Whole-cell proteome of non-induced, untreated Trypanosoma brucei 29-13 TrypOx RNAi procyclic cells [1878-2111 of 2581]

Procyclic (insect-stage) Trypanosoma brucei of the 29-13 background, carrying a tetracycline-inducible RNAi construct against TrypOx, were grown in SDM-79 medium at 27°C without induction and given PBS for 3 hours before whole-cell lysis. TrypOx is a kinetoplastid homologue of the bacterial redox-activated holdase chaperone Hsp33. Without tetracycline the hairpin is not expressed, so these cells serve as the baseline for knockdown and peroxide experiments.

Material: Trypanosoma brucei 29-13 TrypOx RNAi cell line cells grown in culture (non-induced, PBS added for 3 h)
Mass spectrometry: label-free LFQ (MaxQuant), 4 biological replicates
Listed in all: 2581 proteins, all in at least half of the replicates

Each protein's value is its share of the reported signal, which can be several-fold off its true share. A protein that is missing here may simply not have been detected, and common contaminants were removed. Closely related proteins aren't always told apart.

Gene name	Accession	Description	Abundance (ppm)
Tb10.70.3880	Q38BP5	Uncharacterized protein	19
Tb04.1D20.510	Q57Y09	ABC transporter, putative	19
Tb05.30H13.800	Q57VA6	C3H1-type domain-containing protein	19
Tb10.61.0680	Q387U8	Uncharacterized protein	19
Tb05.3C6.470	Q582C7	Hydrolase, alpha/beta fold family, putative	19
Tb11.01.5120	Q382I5	Transmembrane protein	19
Tb09.160.0910	Q38FU7	Uncharacterized protein	19
Tb03.3K10.270	Q57V63	SAM-dependent MTase RsmB/NOP-type domain-containing protein	19
Tb07.13M20.240	Q57YB8	Uncharacterized protein	19
Tb10.100.0230	Q38CK3	Protein kinase, putative	19
Tb10.6k15.2840	Q38AJ0	Protein transport protein SEC23	19
Tb11.46.0011	Q386W3	Leucine-rich repeat protein (LRRP)	19
Tb05.28F8.370	Q57W43	Fe2OG dioxygenase domain-containing protein	19
Tb09.160.0600	Q38FX9	BTB domain-containing protein	19
Tb07.28B13.710	Q57WF1	Farnesyl pyrophosphate synthase	19
Tb03.26J7.480	Q580L5	MORN repeat	19
REL1	P86927	RNA-editing ligase 1, mitochondrial	19
Tb06.2N9.750	Q584W8	C2H2-type domain-containing protein	19
Tb10.6k15.2540	Q38AG4	EF-hand domain-containing protein	19
Tb07.27E10.600	Q57ZF9	C2 domain-containing protein	19
Tb04.3I12.430	Q583E5	Large ribosomal subunit protein mL43	19
Tb10.389.1320	Q389A2	Uncharacterized protein	19
Tb05.45E22.420	Q57Z37	Uncharacterized protein	19
Tb11.03.0290	Q387G5	non-specific serine/threonine protein kinase	19
Tb09.160.1260	Q38FR0	Sedlin	19
Tb10.70.1890	Q38B81	Uncharacterized protein	19
Tb11.03.0110	Q387E9	Chaperone protein DNAJ, putative	19
Tb11.01.1650	Q383U0	Signal recognition particle receptor alpha subunit, putative	19
Tb04.3I12.260	Q583F2	MYND-type domain-containing protein	19
Tb05.26K5.430	Q57ZV8	non-specific serine/threonine protein kinase	19
Tb07.6C8.200	Q57UC8	CSD domain-containing protein	19
Tb08.10K10.190	Q57YU1	Serine/threonine-protein phosphatase	19
Tb09.211.3920	Q38DB7	Syntaxin, putative	18
Tb08.11J15.30	Q57YP7	Kinase binding protein CGI-121	18
Tb11.02.4500	Q385A3	YqgF/RNase H-like domain-containing protein	18
Tb11.01.5940	Q382A3	Exportin 1	18
Tb07.5F10.500	Q57UP0	Cilia- and flagella-associated protein 263	18
Tb10.70.6570	Q38C95	Uncharacterized protein	18
Tb11.01.1510	Q383V3	Uncharacterized protein	18
30M24.385	Q586P4	Endo/exonuclease Mre11	18
Tb09.211.3830	Q38DC6	Uncharacterized protein	18
Tb09.160.3930	Q38F14	EF-hand domain-containing protein	18
Tb11.47.0036	Q387E0	Calpain, putative	18
Tb10.70.7360	Q38CF9	Pentacotripeptide-repeat region of PRORP domain-containing protein	18
Tb10.61.0460	Q387T1	Uncharacterized protein	18
Tb11.02.1320	Q386D1	Uncharacterized protein	18
Tb09.211.0720	Q38E85	Developmentally regulated GTP-binding protein, putative	18
Tb11.01.5110	Q382I6	Uncharacterized protein	18
Tb10.70.4380	Q38BT4	Cytochrome C oxidase assembly protein, putative	18
Tb08.26E13.490	Q57X06	AB hydrolase-1 domain-containing protein	18
Tb03.26J7.210	Q580M8	Uncharacterized protein	18
Tb06.4M18.1100	Q584Q5	Succinate dehydrogenase assembly factor 2, mitochondrial	18
Tb07.15M23.350	Q57Y62	Uncharacterized protein	18
Tb03.3K10.150	Q57V69	Doublecortin domain-containing protein	18
Tb11.02.3880	Q385G3	Uncharacterized protein	18
Tb11.01.5280	Q382G6	Transmembrane protein	18
25N14.35	Q586L8	SUMO-conjugating enzyme UBC9	18
Tb11.02.3830	Q385G7	Uncharacterized protein	18
Tb10.61.2200	Q388F1	Protein SEY1 homolog	18
Tb06.5F5.770	Q583N0	Small GTP-binding protein Rab28, putative	18
Tb08.11J15.440	Q57YM8	Uncharacterized protein	18
Tb08.11J15.1190	Q57YH9	Protein tyrosine phosphatase PRL-1	18
Tb11.02.0660	Q386J5	Uncharacterized protein	18
Tb11.03.0890	Q387M6	Ubiquitin carboxyl-terminal hydrolase	18
Tb10.6k15.1750	Q38A95	Ubiquitin thioesterase OTU	17
Tb11.03.0300	Q387G6	Cation/H+ exchanger transmembrane domain-containing protein	17
Tb08.26N11.370	Q581Z1	Acetylornithine deacetylase, putative	17
Tb10.70.2260	Q38BA7	non-specific serine/threonine protein kinase	17
Tb11.01.5800	Q382B6	Calpain-like cysteine peptidase, putative	17
Tb06.3A7.780	Q585C2	Small ribosomal subunit protein mS29	17
Tb11.01.7825	Q381H1	Tubulin-specific chaperone A	17
Tb10.70.1350	Q38B40	Uncharacterized protein	17
DHSp	Q4GZD1	Deoxyhypusine synthase regulatory subunit	17
Tb11.01.8500	Q381B1	Transmembrane protein	17
Tb11.02.2810	Q385Q3	Uncharacterized protein	17
Tb08.28F14.160	Q57W90	C2 NT-type domain-containing protein	17
Tb11.01.6870	Q381R3	Calpain-like cysteine peptidase, putative	17
Tb10.70.6330	Q38C83	MICOS complex subunit MIC10	17
Tb08.11J15.140	Q57YP2	Short-chain dehydrogenase, putative	17
TB927.1.3050	Q4GYR8	tRNA (Uracil-5-)-methyltransferase	17
Tb10.70.0310	Q38AV7	Uncharacterized protein	17
Tb08.26E13.400	Q57X11	Recombination initiation protein NBS1, putative	17
Tb06.4M18.80	Q584V7	Uncharacterized protein	17
Tb05.1P6.730	Q57ZQ0	Phospholipase B-like	17
Tb11.01.5900	Q382A8	Vacuolar protein sorting-associated protein 29	17
Tb07.10C21.40	Q582K6	Autophagy-related protein	17
Tb06.28P18.270	Q585Q6	Protein YIPF	17
Tb11.02.1420	Q386C2	Leucine-rich repeat protein (LRRP)	17
Tb09.211.0090	Q38EF2	Uncharacterized protein	17
Tb11.02.5210	Q384T4	RNA binding protein, putative	17
Tb08.28L1.630	Q57YW6	Vesicle transport v-SNARE N-terminal domain-containing protein	17
25N14.30	Q586L9	RNA-editing complex protein MP81	17
30M24.380	Q586P5	Uncharacterized protein	16
Tb07.2F2.600	Q57VI3	Cilia- and flagella-associated protein 206	16
Tb11.47.0023	Q387C6	Copper-transporting ATPase-like protein, putative	16
Tb11.01.1130	Q383Z3	4-hydroxybenzoate polyprenyltransferase, mitochondrial	16
Tb10.05.0050	Q388N8	Transmembrane protein	16
Tb07.33N13.410	Q582L3	FG-GAP repeat protein, putative	16
Tb11.02.0330	Q386N7	UDP-glucose 4-epimerase	16
Tb09.160.1950	Q38FJ8	Acidocalcisomal exopolyphosphatase, putative	16
Tb11.01.5000	Q382J7	Bromo domain-containing protein	16
27H14.40	Q585S7	DNA polymerase	16
Tb11.01.7610	Q381I9	SEC7 domain-containing protein	16
Tb11.01.0510	Q384L6	Uncharacterized protein	16
Tb03.3K10.420	Q57V52	Phosphodiesterase	16
Tb08.10J17.430	Q581A4	C2 NT-type domain-containing protein	16
Tb08.26E13.60	Q57X33	Uncharacterized protein	16
Tb11.18.0006	Q386T6	Carnitine O-acetyltransferase, putative	16
Tb04.2H8.580	Q583Z0	Calponin-homology (CH) domain-containing protein	16
Tb11.02.1390	Q386C5	tRNA (guanine(26)-N(2))-dimethyltransferase	16
Tb09.160.2990	Q38FA2	DNA-damage inducible protein DDI1-like protein	16
Tb10.70.4560	Q38BU6	Nuclear cap binding complex subunit CBP110	16
Tb03.30P12.1020	Q57ZA6	Uncharacterized protein	16
Tb10.6k15.3020	Q38AK1	Transportin2-like protein	16
Tb11.02.5530	Q384Q2	Electron transfer flavoprotein subunit alpha	16
Tb11.02.0880	Q386H2	Ubiquitin-protein ligase	16
Tb11.01.2200	Q383N6	Uncharacterized protein	16
Tb11.01.0280	Q384J2	Uncharacterized protein	16
28H13.345	Q586W4	GRIP domain-containing protein	16
Tb07.27E10.50	Q57ZJ3	Uncharacterized protein	16
Tb03.48K5.90	Q582S3	CCHC-type domain-containing protein	16
Tb10.6k15.3610	Q38AQ3	Delta-6 fatty acid desaturase, putative	16
Tb10.70.5940	Q38C52	DNA topoisomerase	16
Tb10.6k15.1140	Q38A48	Armadillo repeat-containing protein 1	15
Tb09.160.3260	Q38F77	Uncharacterized protein	15
Tb10.6k15.3290	Q38AM5	Uncharacterized protein	15
Tb04.2H8.880	Q583X6	Adenylyl cyclase	15
Tb11.01.3200	Q383D9	Uncharacterized protein	15
Tb03.3K10.260	Q57V64	RNA polymerase-associated protein CTR9	15
Tb08.11J15.500	Q57YM3	PCIF1 WW domain-containing protein	15
Tb07.29K4.330	Q57VT7	Uncharacterized protein	15
Tb11.02.1440	Q386C0	PNPLA domain-containing protein	15
Tb10.70.7350	Q38CF8	Leucine-rich repeat protein (LRRP)	15
Tb11.47.0009	Q387B2	Uncharacterized protein	15
Tb10.389.0160	Q388S0	Periodic tryptophan protein 2, putative	15
Tb05.30H13.730	Q57VA8	Mitochondrial carrier protein, putative	15
Tb07.10C21.410	Q582H5	Leucine-rich repeat protein (LRRP)	15
Tb11.01.6090	Q381Y8	RNA polymerase-like protein	15
Tb03.25B21.130	Q57XJ4	ADP-ribosylation factor-like protein 3A	15
Tb11.02.2250	Q385V2	Uncharacterized protein	15
Tb09.160.3480	Q38F57	non-specific serine/threonine protein kinase	15
Tb06.5F5.160	D6XI03	Small nuclear ribonucleoprotein E	15
Tb08.6H23.220	Q57U50	Flagellar Member 4	15
Tb11.02.4540	Q384Z8	Uncharacterized protein	15
Tb11.02.4190	Q385D7	C3H1-type domain-containing protein	15
Tb09.160.1660	Q38FM5	Uncharacterized protein	15
TB927.1.3270	Q4GYP6	BRO1 domain-containing protein	15
Tb10.6k15.3040	Q38AK3	Uncharacterized protein	15
Tb03.28C22.80	Q57WD9	DRBM domain-containing protein	15
Tb11.01.2110	Q383P5	Serine/threonine-protein phosphatase PGAM5, mitochondrial	15
Tb10.61.0940	Q387W9	Uncharacterized protein	15
Tb07.13M20.700	Q57Y84	Uncharacterized protein	15
Tb10.70.3220	Q38BJ5	serine C-palmitoyltransferase	15
Tb11.02.5670	Q384N9	Uncharacterized protein	15
Tb03.27F10.1000	D6XCX1	N-acetyltransferase complex ARD1 subunit, putative	15
Tb08.10J17.810	Q580Y3	Folate transporter, putative	15
Tb07.22O10.270	Q57XP3	DNA primase	15
Tb10.70.3590	Q38BM2	Uncharacterized protein	15
Tb09.211.3390	Q38DG7	Uncharacterized protein	15
Tb10.61.2890	Q388K0	Uncharacterized protein	15
Tb10.26.0090	Q389G3	Uncharacterized protein	15
Tb11.55.0014	Q386Y8	Vesicular transport protein (CDC48 homologue), putative	15
Tb05.3C6.60	Q582F0	Uncharacterized protein	14
Tb10.406.0600	Q389U3	Structural maintenance of chromosomes protein	14
Tb10.389.0250	Q388S6	Glycosyltransferase, putative	14
Q57V03	Q57V03		14
Tb07.27E10.490	Q57ZG6	Lanosterol synthase	14
Tb03.27C5.70	Q57ZN7	C6H2-type domain-containing protein	14
Tb11.01.7680	Q381I4	RNA-binding protein, putative	14
Tb10.70.0080	Q38AT8	SAM-dependent MTase RsmB/NOP-type domain-containing protein	14
Tb07.21H15.310	Q57XS8	Mitochondrial glycoprotein-like protein	14
Tb11.01.1210	Q383Y5	EF-hand domain-containing protein	14
ZC3H20	Q57XK8	RNA-binding protein ZC3H20	14
Tb08.10K10.270	Q57YT7	Trans-sialidase, putative	14
Tb11.01.8270	Q381D1	C3H1-type domain-containing protein	14
Tb10.389.0940	Q388X7	Pumillio RNA binding protein, putative	14
Tb11.01.3570	Q383B0	Translation initiation factor eIF2B subunit gamma	14
Tb03.27F10.890	Q57WV2	Protein kinase, putative	14
Tb05.1P6.670	Q57ZQ3	Uncharacterized protein	14
Tb05.30H13.130	Q57VE3	Exosome component CSL4	14
Tb11.02.2800	Q385Q4	Ubiquitin carboxyl-terminal hydrolase	14
Tb09.160.5240	Q38EM7	Large ribosomal subunit protein uL29m	14
Tb10.389.0130	Q388R7	30S ribosomal protein S8, putative	14
Tb10.61.3070	Q388L4	ATP12 chaperone protein	14
Tb11.02.5190	Q384T6	Pantothenate kinase subunit, putative	14
28H13.380	Q586W0	Dynein axonemal intermediate chain 4	14
Tb11.01.6670	Q381T2	Small GTPase	14
Tb10.70.0910	Q38B06	Uncharacterized protein	14
Tb05.3C6.270	Q582D7	Acetyltransferase, putative	14
Tb09.211.4430	Q38D68	Helicase, putative	14
Tb05.26K5.780	Q57ZU0	Cytidyltransferase-like domain-containing protein	14
Tb04.2H8.1150	Q583W2	RRM domain-containing protein	14
Tb10.6k15.3030	Q38AK2	Mitochondrial ATP-dependent zinc metallopeptidase, putative	14
Tb07.22O10.720	Q57XL5	Prefoldin, putative	14
TB927.1.3300	Q4GYP3	phosphatidylinositol-3,5-bisphosphate 3-phosphatase	14
Tb10.61.1340	Q387Z4	Uncharacterized protein	14
Tb09.211.4910	Q38D19	ubiquitinyl hydrolase 1	14
Tb11.01.1590	Q383U7	Tectonic-1-3 N-terminal domain-containing protein	14
Tb11.22.0007	Q386S5	MEX67-like NTF2-like domain-containing protein	14
25N14.95	Q586K8	GP-PDE domain-containing protein	14
Tb11.01.8210	Q381D7	Guanine nucleotide-binding protein subunit beta-like protein	14
Tb11.01.5235	Q382H1	Uncharacterized protein	14
Tb10.6k15.3480	Q38AP2	Uncharacterized protein	14
Tb11.01.7220	Q381M8	Uncharacterized protein	14
Tb08.28L1.520	Q57YX2	Inositol hexakisphosphate	14
Tb07.27M11.970	Q57WP0	C-1-tetrahydrofolate synthase, cytoplasmic, putative	14
Tb11.01.8030	Q381F2	Importin N-terminal domain-containing protein	14
Tb03.28C22.920	Q57WA2	NADH-ubiquinone oxidoreductase complex I subunit	13
Tb07.27M11.380	Q57WT0	ApaG domain-containing protein	13
Tb07.28B13.620	Q57WG0	I/6 autoantigen	13
Tb11.01.2150	Q383P1	Uncharacterized protein	13
Tb06.4F7.510	Q585Y8	TOG domain-containing protein	13
Tb11.03.0210	Q387F9	TATA-binding protein interacting (TIP20) domain-containing protein	13
Tb07.27M11.420	Q57WS6	DAGKc domain-containing protein	13
Tb10.389.1560	Q389C5	PDZ domain-containing protein	13
Tb11.02.2460	Q385T3	J domain-containing protein	13
Tb09.211.3210	Q38DI4	Transport protein particle (TRAPP) subunit, putative	13
Tb10.70.1640	Q38B63	Uncharacterized protein	13
Tb11.03.0680	Q387K5	U3 small nucleolar RNA-associated protein 13 C-terminal domain-containing protein	13
Tb10.70.5760	Q38C39	Protein kinase, putative	13
Tb11.01.5490	Q382E5	Kinesin, putative	13
Tb11.02.3410	Q385J8	Trafficking protein particle complex subunit 10	13
TB927.1.1220	Q4GZ97	RWD domain-containing protein	13
Tb07.8P12.840	Q57TZ9	WWE domain-containing protein	13
Tb11.01.1930	Q383R2	Uncharacterized protein	13
Tb11.01.5170	Q382I0	Uncharacterized protein	13
Tb06.5F5.190	Q583R3	RING-type domain-containing protein	13
Tb10.05.0020	Q388P1	RNA-binding protein, putative	13
Tb07.28B13.840	Q57WE4	Uncharacterized protein	13
Tb11.01.4870	Q382K7	Mitochondrial import inner membrane translocase subunit TIM22	13
Tb09.160.4620	Q38EU6	Inositol-1-monophosphatase	13
Tb07.29K4.690	Q57VR4	Chaperone protein DNAJ, putative	13
Tb09.211.1170	Q38E38	Tubulin tyrosine ligase protein, putative	13
Tb08.29O4.360	Q57VN3	Uncharacterized protein	13